**Protein abundance in the ovaries of 3-month-old C57BL/6J mice (rows 1–295 of 5909)**

Whole ovaries were taken from young adult female C57BL/6J mice kept under normal conditions, as the control group of a study on hyperhomocysteinemia, a state of raised blood homocysteine. The tissue was ground and its proteins extracted in urea, digested with trypsin and measured by label-free mass spectrometry. The ovary holds follicles with their granulosa and theca cells, corpora lutea, stroma and blood vessels, so its proteome mixes several cell types.

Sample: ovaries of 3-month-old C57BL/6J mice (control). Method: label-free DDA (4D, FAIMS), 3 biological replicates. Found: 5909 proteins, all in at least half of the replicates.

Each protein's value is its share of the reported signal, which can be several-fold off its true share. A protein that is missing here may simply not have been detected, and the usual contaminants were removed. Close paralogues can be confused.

| rank | gene | protein id | amount (%) |
| --- | --- | --- | --- |
| 1 | Alb | P07724 | 5.8 |
| 2 | Actb | P60710 | 2.2 |
| 3 | Hba | P01942 | 1.5 |
| 4 | Hbb-b1 | P02088 | 1 |
| 5 | Vim | P20152 | 0.99 |
| 6 | Cyp11a1 | Q9QZ82 | 0.8 |
| 7 | Hsp90ab1 | P11499 | 0.79 |
| 8 | Eef1a1 | P10126 | 0.74 |
| 9 | H3c1 | P68433 | 0.72 |
| 10 | Aldh1a1 | P24549 | 0.66 |
| 11 | H4c1 | P62806 | 0.64 |
| 12 | Hspa8 | P63017 | 0.64 |
| 13 | Tf | Q921I1 | 0.63 |
| 14 | Flna | Q8BTM8 | 0.62 |
| 15 | H2ac25 | Q8BFU2 | 0.61 |
| 16 | Myh11 | O08638 | 0.6 |
| 17 | Hspd1 | P63038 | 0.58 |
| 18 | Tubb4b | P68372 | 0.54 |
| 19 | Atp5f1a | Q03265 | 0.52 |
| 20 | Atp5f1b | P56480 | 0.52 |
| 21 | Acta2 | P62737 | 0.52 |
| 22 | Idh1 | O88844 | 0.51 |
| 23 | Krt7 | Q9DCV7 | 0.5 |
| 24 | Gcn1 | E9PVA8 | 0.48 |
| 25 | Ppia | P17742 | 0.47 |
| 26 | Prdx1 | P35700 | 0.45 |
| 27 | Hspa5 | P20029 | 0.45 |
| 28 | Hnrnpa2b1 | O88569 | 0.42 |
| 29 | Gapdh | P16858 | 0.42 |
| 30 | Lmna | P48678 | 0.41 |
| 31 | Rrbp1 | Q99PL5 | 0.4 |
| 32 | Tuba1c | P68373 | 0.4 |
| 33 | Eef2 | P58252 | 0.38 |
| 34 | Gstm2 | P15626 | 0.37 |
| 35 | Pkm | P52480 | 0.36 |
| 36 | Pdia3 | P27773 | 0.35 |
| 37 | Myh9 | Q8VDD5 | 0.35 |
| 38 | Hsp90b1 | P08113 | 0.35 |
| 39 | Gstm1 | P10649 | 0.34 |
| 40 | Fdx1 | P46656 | 0.34 |
| 41 | Calr | P14211 | 0.33 |
| 42 | Tpm1 | P58771 | 0.33 |
| 43 | Apoa1 | Q00623 | 0.32 |
| 44 | Hsd3b1 | P24815 | 0.3 |
| 45 | H2bc21 | Q64524 | 0.3 |
| 46 | Mdh2 | P08249 | 0.3 |
| 47 | Ftl1 | P29391 | 0.29 |
| 48 | Ywhae | P62259 | 0.29 |
| 49 | Eno1 | P17182 | 0.29 |
| 50 | Hspe1 | Q64433 | 0.27 |
| 51 | Aldoa | P05064 | 0.27 |
| 52 | Des | P31001 | 0.26 |
| 53 | Sptan1 | P16546 | 0.26 |
| 54 | Tkt | P40142 | 0.26 |
| 55 | Tln1 | P26039 | 0.25 |
| 56 | Hnrnpa3 | Q8BG05 | 0.25 |
| 57 | Lmnb1 | P14733 | 0.24 |
| 58 | Vcp | Q01853 | 0.24 |
| 59 | P4hb | P09103 | 0.24 |
| 60 | Slc25a4 | P48962 | 0.24 |
| 61 | Plec | Q9QXS1 | 0.23 |
| 62 | Sod1 | P08228 | 0.23 |
| 63 | Anxa5 | P48036 | 0.23 |
| 64 | Vcl | Q64727 | 0.22 |
| 65 | Cltc | Q68FD5 | 0.22 |
| 66 | Col1a2 | Q01149 | 0.22 |
| 67 | Serpina1d | Q00897 | 0.21 |
| 68 | Ywhaz | P63101 | 0.21 |
| 69 | Ncl | P09405 | 0.21 |
| 70 | Anxa2 | P07356 | 0.21 |
| 71 | Sptbn1 | Q62261 | 0.2 |
| 72 | Me1 | P06801 | 0.2 |
| 73 | Ephx2 | P34914 | 0.2 |
| 74 | Tpi1 | P17751 | 0.2 |
| 75 | Hnrnpm | Q9D0E1 | 0.19 |
| 76 | Hnrnpk | P61979 | 0.19 |
| 77 | Actn4 | P57780 | 0.19 |
| 78 | Dync1h1 | Q9JHU4 | 0.19 |
| 79 | Aco2 | Q99KI0 | 0.18 |
| 80 | Fdxr | Q61578 | 0.18 |
| 81 | Urod | P70697 | 0.18 |
| 82 | Tagln | P37804 | 0.18 |
| 83 | Hnrnpu | Q8VEK3 | 0.17 |
| 84 | Aldh2 | P47738 | 0.17 |
| 85 | Msn | P26041 | 0.17 |
| 86 | Hmgcs2 | P54869 | 0.17 |
| 87 | Ahcy | P50247 | 0.17 |
| 88 | Hspg2 | Q05793 | 0.16 |
| 89 | Akr1b1 | P45376 | 0.16 |
| 90 | Anxa6 | P14824 | 0.16 |
| 91 | Eif4a1 | P60843 | 0.16 |
| 92 | Ldha | P06151 | 0.16 |
| 93 | Fth1 | P09528 | 0.16 |
| 94 | Hnrnpa1 | P49312 | 0.16 |
| 95 | Pzp | Q61838 | 0.15 |
| 96 | Rps3 | P62908 | 0.15 |
| 97 | C3 | P01027 | 0.15 |
| 98 | Hsp90aa1 | P07901 | 0.15 |
| 99 | Akr1c18 | Q8K023 | 0.15 |
| 100 | Usp48 | Q3V0C5 | 0.15 |
| 101 | H1-2 | P15864 | 0.15 |
| 102 | Cfl1 | P18760 | 0.15 |
| 103 | Nme1 | P15532 | 0.15 |
| 104 | Ppib | P24369 | 0.15 |
| 105 | Rps27a | P62983 | 0.14 |
| 106 | Serpinb6 | Q60854 | 0.14 |
| 107 | Pebp1 | P70296 | 0.14 |
| 108 | Hspa9 | P38647 | 0.14 |
| 109 | Lgals1 | P16045 | 0.14 |
| 110 | Ctsd | P18242 | 0.14 |
| 111 | Ldhb | P16125 | 0.14 |
| 112 | Myl6 | Q60605 | 0.14 |
| 113 | Prdx6 | O08709 | 0.14 |
| 114 | Actbl2 | Q8BFZ3 | 0.14 |
| 115 | Sfpq | Q8VIJ6 | 0.14 |
| 116 | Pdia4 | P08003 | 0.14 |
| 117 | Vdac1 | Q60932 | 0.14 |
| 118 | Pgk1 | P09411 | 0.13 |
| 119 | Serpinc1 | P32261 | 0.13 |
| 120 | Pgam1 | Q9DBJ1 | 0.13 |
| 121 | Serpinh1 | P19324 | 0.13 |
| 122 | Hadha | Q8BMS1 | 0.13 |
| 123 | Ddx5 | Q61656 | 0.13 |
| 124 | Prdx2 | Q61171 | 0.12 |
| 125 | Ran | P62827 | 0.12 |
| 126 | Col1a1 | P11087 | 0.12 |
| 127 | Fasn | P19096 | 0.12 |
| 128 | Slc25a3 | Q8VEM8 | 0.12 |
| 129 | Krt19 | P19001 | 0.12 |
| 130 | Actn1 | Q7TPR4 | 0.12 |
| 131 | Acly | Q91V92 | 0.12 |
| 132 | Txn | P10639 | 0.12 |
| 133 | Taldo1 | Q93092 | 0.12 |
| 134 | Hpx | Q91X72 | 0.11 |
| 135 | Ogdh | Q60597 | 0.11 |
| 136 | Adh1 | P00329 | 0.11 |
| 137 | Ddx39b | Q9Z1N5 | 0.11 |
| 138 | Ywhaq | P68254 | 0.11 |
| 139 | Zp3 | P10761 | 0.11 |
| 140 | Cct8 | P42932 | 0.11 |
| 141 | Mdh1 | P14152 | 0.11 |
| 142 | Bud31 | Q6PGH1 | 0.11 |
| 143 | Rack1 | P68040 | 0.11 |
| 144 | Col6a2 | Q02788 | 0.11 |
| 145 | Pc | Q05920 | 0.11 |
| 146 | Hnrnpl | Q8R081 | 0.11 |
| 147 | Hnrnpd | Q60668 | 0.11 |
| 148 | Npm1 | Q61937 | 0.11 |
| 149 | Tubb5 | P99024 | 0.11 |
| 150 | Acsbg1 | Q99PU5 | 0.1 |
| 151 | Hnrnph1 | O35737 | 0.1 |
| 152 | Serpina1a | P07758 | 0.1 |
| 153 | Ganab | Q8BHN3 | 0.1 |
| 154 | Got2 | P05202 | 0.1 |
| 155 | Acaa2 | Q8BWT1 | 0.1 |
| 156 | Hspa4 | Q61316 | 0.1 |
| 157 | Col6a1 | Q04857 | 0.1 |
| 158 | Canx | P35564 | 0.1 |
| 159 | Syne2 | Q6ZWQ0 | 0.1 |
| 160 | Fbn1 | Q61554 | 0.1 |
| 161 | Uba1 | Q02053 | 0.1 |
| 162 | Pfn1 | P62962 | 0.1 |
| 163 | Hadhb | Q99JY0 | 0.099 |
| 164 | Etfb | Q9DCW4 | 0.099 |
| 165 | Rpsa | P14206 | 0.099 |
| 166 | Prep | Q9QUR6 | 0.098 |
| 167 | Fn1 | P11276 | 0.097 |
| 168 | Postn | Q62009 | 0.097 |
| 169 | Gdi2 | Q61598 | 0.096 |
| 170 | Atp1a1 | Q8VDN2 | 0.096 |
| 171 | Flnc | Q8VHX6 | 0.096 |
| 172 | Anp32a | O35381 | 0.095 |
| 173 | Myl9 | Q9CQ19 | 0.095 |
| 174 | Rpn1 | Q91YQ5 | 0.094 |
| 175 | Ptbp1 | P17225 | 0.093 |
| 176 | Dstn | Q9R0P5 | 0.093 |
| 177 | Snrpa | Q62189 | 0.093 |
| 178 | Wdr1 | O88342 | 0.093 |
| 179 | Dhx9 | O70133 | 0.093 |
| 180 | Myh10 | Q61879 | 0.092 |
| 181 | Gsn | P13020 | 0.092 |
| 182 | Pcbp1 | P60335 | 0.092 |
| 183 | Tnc | Q80YX1 | 0.091 |
| 184 | Acat1 | Q8QZT1 | 0.09 |
| 185 | Acadl | P51174 | 0.09 |
| 186 | Stip1 | Q60864 | 0.089 |
| 187 | Vdac2 | Q60930 | 0.088 |
| 188 | Trim28 | Q62318 | 0.087 |
| 189 | Cct3 | P80318 | 0.087 |
| 190 | Snx1 | Q9WV80 | 0.087 |
| 191 | Ddx3x | Q62167 | 0.087 |
| 192 | Ccdc93 | Q7TQK5 | 0.086 |
| 193 | Eif5a | P63242 | 0.085 |
| 194 | H1-0 | P10922 | 0.084 |
| 195 | Gpi | P06745 | 0.084 |
| 196 | Cyfip1 | Q7TMB8 | 0.084 |
| 197 | Dido1 | Q8C9B9 | 0.084 |
| 198 | Pabpc1 | P29341 | 0.083 |
| 199 | Cyb5r3 | Q9DCN2 | 0.082 |
| 200 | Hadh | Q61425 | 0.081 |
| 201 | Krt8 | P11679 | 0.081 |
| 202 | Prpf8 | Q99PV0 | 0.08 |
| 203 | Pgd | Q9DCD0 | 0.08 |
| 204 | Cct5 | P80316 | 0.08 |
| 205 | Srsf1 | Q6PDM2 | 0.079 |
| 206 | Fgb | Q8K0E8 | 0.079 |
| 207 | Eef1g | Q9D8N0 | 0.079 |
| 208 | Mylk | Q6PDN3 | 0.079 |
| 209 | Zp2 | P20239 | 0.078 |
| 210 | Copa | Q8CIE6 | 0.078 |
| 211 | Idh2 | P54071 | 0.078 |
| 212 | Ttr | P07309 | 0.078 |
| 213 | Atp5f1c | Q91VR2 | 0.077 |
| 214 | Immt | Q8CAQ8 | 0.077 |
| 215 | Cat | P24270 | 0.076 |
| 216 | Syncrip | Q7TMK9 | 0.076 |
| 217 | Ces1c | P23953 | 0.076 |
| 218 | Numa1 | E9Q7G0 | 0.076 |
| 219 | Iqgap1 | Q9JKF1 | 0.076 |
| 220 | Etfa | Q99LC5 | 0.075 |
| 221 | Fkbp4 | P30416 | 0.075 |
| 222 | Tgm2 | P21981 | 0.075 |
| 223 | Rps11 | P62281 | 0.075 |
| 224 | H2bc3 | Q64475 | 0.075 |
| 225 | Eef1d | P57776 | 0.075 |
| 226 | Snd1 | Q78PY7 | 0.074 |
| 227 | Hyou1 | Q9JKR6 | 0.074 |
| 228 | Tsnax | Q9QZE7 | 0.073 |
| 229 | Cct4 | P80315 | 0.072 |
| 230 | Uqcrc1 | Q9CZ13 | 0.072 |
| 231 | Khsrp | Q3U0V1 | 0.072 |
| 232 | Ephx1 | Q9D379 | 0.072 |
| 233 | Ppp2r1a | Q76MZ3 | 0.072 |
| 234 | Sdha | Q8K2B3 | 0.072 |
| 235 | Cct2 | P80314 | 0.071 |
| 236 | Lonp1 | Q8CGK3 | 0.07 |
| 237 | Tcp1 | P11983 | 0.07 |
| 238 | Calu | O35887 | 0.07 |
| 239 | Lamb1 | P02469 | 0.07 |
| 240 | Phb2 | O35129 | 0.069 |
| 241 | Flnb | Q80X90 | 0.069 |
| 242 | Klc4 | Q9DBS5 | 0.069 |
| 243 | Rps4x | P62702 | 0.069 |
| 244 | Lta4h | P24527 | 0.068 |
| 245 | Lcp1 | Q61233 | 0.068 |
| 246 | Cct6a | P80317 | 0.068 |
| 247 | Aldh9a1 | Q9JLJ2 | 0.068 |
| 248 | Glud1 | P26443 | 0.068 |
| 249 | Slc25a5 | P51881 | 0.067 |
| 250 | Ehmt2 | Q9Z148 | 0.067 |
| 251 | Atp5pb | Q9CQQ7 | 0.067 |
| 252 | Lrp1 | Q91ZX7 | 0.067 |
| 253 | Glg1 | Q61543 | 0.067 |
| 254 | Rnh1 | Q91VI7 | 0.066 |
| 255 | Tst | P52196 | 0.066 |
| 256 | Gnb1 | P62874 | 0.066 |
| 257 | Cpt1a | P97742 | 0.066 |
| 258 | S100a6 | P14069 | 0.066 |
| 259 | Rps12 | P63323 | 0.066 |
| 260 | Lum | P51885 | 0.065 |
| 261 | Snrnp200 | Q6P4T2 | 0.065 |
| 262 | Padi6 | Q8K3V4 | 0.065 |
| 263 | Col12a1 | Q60847 | 0.065 |
| 264 | Rps18 | P62270 | 0.065 |
| 265 | Tufm | Q8BFR5 | 0.065 |
| 266 | Kng1 | O08677 | 0.064 |
| 267 | Dpysl2 | O08553 | 0.064 |
| 268 | Nono | Q99K48 | 0.064 |
| 269 | Cand1 | Q6ZQ38 | 0.064 |
| 270 | Eif3a | P23116 | 0.063 |
| 271 | Fus | P56959 | 0.063 |
| 272 | Rab10 | P61027 | 0.063 |
| 273 | Ywhah | P68510 | 0.063 |
| 274 | Cap1 | P40124 | 0.063 |
| 275 | Atp2a2 | O55143 | 0.062 |
| 276 | Tpt1 | P63028 | 0.062 |
| 277 | Rpl6 | P47911 | 0.062 |
| 278 | Tpm4 | Q6IRU2 | 0.062 |
| 279 | Pa2g4 | P50580 | 0.062 |
| 280 | Fgg | Q8VCM7 | 0.062 |
| 281 | Rbmxl1 | Q91VM5 | 0.062 |
| 282 | Map1b | P14873 | 0.062 |
| 283 | Eprs1 | Q8CGC7 | 0.062 |
| 284 | Hnrnpc | Q9Z204 | 0.061 |
| 285 | Abcb1b | P06795 | 0.061 |
| 286 | Kpnb1 | P70168 | 0.061 |
| 287 | Tpr | F6ZDS4 | 0.06 |
| 288 | Aldh6a1 | Q9EQ20 | 0.06 |
| 289 | Hp1bp3 | Q3TEA8 | 0.06 |
| 290 | Echs1 | Q8BH95 | 0.06 |
| 291 | Ckb | Q04447 | 0.06 |
| 292 | Ddb1 | Q3U1J4 | 0.06 |
| 293 | Rplp0 | P14869 | 0.06 |
| 294 | Cs | Q9CZU6 | 0.059 |
| 295 | Arhgdia | Q99PT1 | 0.059 |

The steroid-making machinery ranks high: the cholesterol side-chain cleavage enzyme Cyp11a1, its electron donor adrenodoxin (Fdx1) and Hsd3b1 all sit among the most abundant proteins, as expected for an organ that makes sex steroids. Smooth-muscle proteins such as Myh11 and Acta2 likely come from the stroma and vessel walls. Albumin, hemoglobin, transferrin and apolipoprotein A-I reflect blood and interstitial fluid held in this well-vascularised tissue.